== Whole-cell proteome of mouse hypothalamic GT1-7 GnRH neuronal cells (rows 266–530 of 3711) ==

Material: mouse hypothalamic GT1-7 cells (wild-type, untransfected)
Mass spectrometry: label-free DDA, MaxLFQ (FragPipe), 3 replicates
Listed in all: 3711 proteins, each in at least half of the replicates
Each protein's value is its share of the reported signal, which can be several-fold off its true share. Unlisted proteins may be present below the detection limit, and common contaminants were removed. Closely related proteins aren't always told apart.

266. Rps29; 0.076%
267. Rpl23; 0.076%
268. Pdia4; 0.076%
269. St13; 0.075%
270. Cdk1; 0.075%
271. Rpl9; 0.075%
272. Psma1; 0.075%
273. Atp5pd; 0.075%
274. Marcks; 0.075%
275. Acot9; 0.075%
276. Eif1ax; 0.075%
277. Psmb1; 0.075%
278. Hmgb2; 0.074%
279. Myl12b; 0.074%
280. Park7; 0.074%
281. Cox7c; 0.073%
282. Atp5pf; 0.073%
283. Rps27; 0.073%
284. Rpl19; 0.073%
285. Npm1; 0.073%
286. Shmt2; 0.072%
287. Mcm2; 0.072%
288. Tcp1; 0.072%
289. Eif5a; 0.072%
290. Oat; 0.072%
291. Nutf2; 0.072%
292. Paics; 0.071%
293. Cox17; 0.071%
294. Septin7; 0.071%
295. Gdi1; 0.07%
296. Aprt; 0.069%
297. Psma2; 0.069%
298. Npc2; 0.069%
299. Nap1l4; 0.069%
300. Dynll1; 0.069%
301. Psma6; 0.069%
302. Hprt1; 0.069%
303. Pabpc1; 0.069%
304. Rpl26; 0.069%
305. Ctnna1; 0.068%
306. Gpi; 0.068%
307. Rpl36a; 0.068%
308. Rps5; 0.068%
309. Atp5f1e; 0.068%
310. S100a13; 0.068%
311. Prps2; 0.068%
312. Cct6a; 0.068%
313. Cox6c; 0.068%
314. Rap1a; 0.067%
315. Nap1l1; 0.067%
316. Atp1b3; 0.067%
317. S100a10; 0.067%
318. Samhd1; 0.067%
319. Sars1; 0.067%
320. Rpl24; 0.067%
321. Mcm7; 0.066%
322. Atp5me; 0.065%
323. Rpn2; 0.065%
324. Eif2s3x; 0.065%
325. Erp29; 0.065%
326. Mcm6; 0.065%
327. Cct8; 0.064%
328. Psma4; 0.064%
329. Cox7a2; 0.064%
330. Ndufa4; 0.064%
331. Anp32e; 0.064%
332. Mapre1; 0.063%
333. Slc3a2; 0.063%
334. Ssr1; 0.063%
335. Rpl35a; 0.063%
336. Txnl1; 0.063%
337. Septin11; 0.063%
338. Mydgf; 0.062%
339. Rps15; 0.062%
340. Acat1; 0.062%
341. Btf3; 0.062%
342. Rab6a; 0.061%
343. Cdc42; 0.061%
344. Fkbp4; 0.061%
345. Pdhb; 0.06%
346. Khsrp; 0.06%
347. Atp5mg; 0.059%
348. Pa2g4; 0.059%
349. Ube2v2; 0.059%
350. Mcm3; 0.059%
351. Cfl2; 0.059%
352. Acot13; 0.059%
353. Hcfc1; 0.059%
354. Anp32b; 0.059%
355. Gns; 0.058%
356. Map4; 0.058%
357. Emd; 0.058%
358. Rps28; 0.058%
359. Lnpep; 0.058%
360. Aars1; 0.058%
361. Ddost; 0.058%
362. Sod2; 0.058%
363. Tapbp; 0.058%
364. Hadhb; 0.058%
365. Prkar1a; 0.057%
366. Srsf2; 0.057%
367. Mcm4; 0.057%
368. Pttg1ip; 0.056%
369. Psmd2; 0.056%
370. Cltc; 0.056%
371. Lrrc59; 0.056%
372. Rab10; 0.056%
373. Gba1; 0.056%
374. Gnai2; 0.055%
375. Ckap4; 0.055%
376. Tufm; 0.055%
377. Cct3; 0.055%
378. Cox5a; 0.055%
379. Vapb; 0.055%
380. Cct4; 0.054%
381. Cct2; 0.054%
382. Hnrnpa1; 0.054%
383. Hadha; 0.054%
384. Actr1a; 0.054%
385. Esd; 0.054%
386. Zyx; 0.054%
387. Arf1; 0.053%
388. Tmx1; 0.053%
389. Rpl28; 0.053%
390. Psmd11; 0.053%
391. Hdgf; 0.053%
392. Cct5; 0.053%
393. Elob; 0.053%
394. Nme1; 0.053%
395. Atp6v1g1; 0.052%
396. Hspa4; 0.052%
397. Fh; 0.052%
398. Acadl; 0.052%
399. Tpm1; 0.052%
400. Cox6b1; 0.052%
401. Txndc12; 0.052%
402. Oxct1; 0.052%
403. Rpl36; 0.052%
404. H2-K1; 0.051%
405. Akap12; 0.051%
406. Ak2; 0.051%
407. Psmb6; 0.051%
408. Tspan7; 0.051%
409. Ahcyl1; 0.051%
410. Skp1; 0.05%
411. Atox1; 0.05%
412. Psmd4; 0.05%
413. Sdhb; 0.05%
414. Ybx1; 0.05%
415. Bsg; 0.049%
416. Snx12; 0.049%
417. Hsd17b10; 0.049%
418. Plbd2; 0.049%
419. Psmc1; 0.049%
420. Atp6v1b2; 0.049%
421. Eif4h; 0.048%
422. Eif4e; 0.048%
423. Psma3; 0.048%
424. Mapk1; 0.048%
425. Grpel1; 0.048%
426. Akr1a1; 0.048%
427. Pgp; 0.048%
428. Dars1; 0.048%
429. Lasp1; 0.048%
430. Ftl1; 0.048%
431. Psmb4; 0.047%
432. Ube2k; 0.047%
433. Ppp2r1a; 0.047%
434. Clic1; 0.047%
435. Psmb2; 0.047%
436. Mcm5; 0.047%
437. Capza1; 0.047%
438. Pck2; 0.046%
439. Get3; 0.046%
440. Tln1; 0.046%
441. Plod3; 0.046%
442. Clic4; 0.046%
443. Carhsp1; 0.046%
444. Prmt1; 0.045%
445. Psmb5; 0.045%
446. Dlat; 0.045%
447. Lonp1; 0.045%
448. Gnb2; 0.045%
449. Atp6v1a; 0.045%
450. Dpysl2; 0.044%
451. Psmd6; 0.044%
452. Maoa; 0.044%
453. Stom; 0.044%
454. Ptbp1; 0.044%
455. Ube2n; 0.044%
456. Prep; 0.044%
457. Uqcrc1; 0.044%
458. Dld; 0.044%
459. Epb41l3; 0.044%
460. Pdia5; 0.044%
461. Aga; 0.043%
462. Prdx3; 0.043%
463. Atp6v0d1; 0.043%
464. Rpl17; 0.043%
465. Scrn1; 0.043%
466. Uqcrc2; 0.043%
467. Aqp1; 0.043%
468. Eloc; 0.043%
469. Cnpy2; 0.043%
470. Lrpap1; 0.042%
471. Rab5c; 0.042%
472. Ssr4; 0.042%
473. Rras2; 0.042%
474. Tspan3; 0.042%
475. Eif4a2; 0.042%
476. Nucb1; 0.042%
477. Hnrnph1; 0.042%
478. Gng5; 0.041%
479. Dync1h1; 0.041%
480. Tbcb; 0.041%
481. Nsfl1c; 0.041%
482. Apmap; 0.041%
483. Rab18; 0.041%
484. Dnajb11; 0.041%
485. Atp6ap1; 0.041%
486. Naxe; 0.041%
487. H3c1; 0.041%
488. Ddt; 0.041%
489. Fis1; 0.041%
490. Capzb; 0.041%
491. Kpnb1; 0.04%
492. Rcn1; 0.04%
493. Gdi2; 0.04%
494. Erlin2; 0.04%
495. Erp44; 0.04%
496. Fasn; 0.04%
497. Rbbp7; 0.04%
498. Fscn1; 0.04%
499. Psme1; 0.04%
500. Mesd; 0.04%
501. Idh3g; 0.04%
502. Sar1a; 0.039%
503. Eif2s1; 0.039%
504. Tpi1; 0.039%
505. Ctps1; 0.039%
506. Psmc2; 0.039%
507. Ddx5; 0.039%
508. Aifm1; 0.039%
509. Nono; 0.039%
510. Rps24; 0.039%
511. Hnrnpa2b1; 0.039%
512. Dnpep; 0.039%
513. Qki; 0.039%
514. Ugdh; 0.039%
515. Ctnnb1; 0.039%
516. Rhoc; 0.039%
517. G6pdx; 0.039%
518. Gspt1; 0.038%
519. Dut; 0.038%
520. Psph; 0.038%
521. Mtpn; 0.038%
522. Impdh2; 0.038%
523. Rplp1; 0.038%
524. Hnrnpab; 0.038%
525. Echs1; 0.037%
526. Got1; 0.037%
527. Psmb7; 0.037%
528. Rab14; 0.037%
529. Sec62; 0.037%
530. Nars1; 0.037%